== Pseudomonas aeruginosa PA1052 (Glycerate kinase) ==

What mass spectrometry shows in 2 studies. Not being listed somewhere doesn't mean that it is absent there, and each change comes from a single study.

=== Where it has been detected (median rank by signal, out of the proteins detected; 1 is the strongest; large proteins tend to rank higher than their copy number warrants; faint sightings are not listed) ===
cultured cells  no. 1500 of 3100 (2 studies, 1100 to 1900)
cultured cells (Pseudomonas aeruginosa with Pseudomonas phage phiKZ)  no. 1900 of 3300 (1 study)

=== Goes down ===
aztreonam (4 h) vs untreated 4 h control [Pseudomonas aeruginosa clinical isolate LESB58 grown in cation-adjusted Mueller-Hinton broth]: 1.5x (n=4)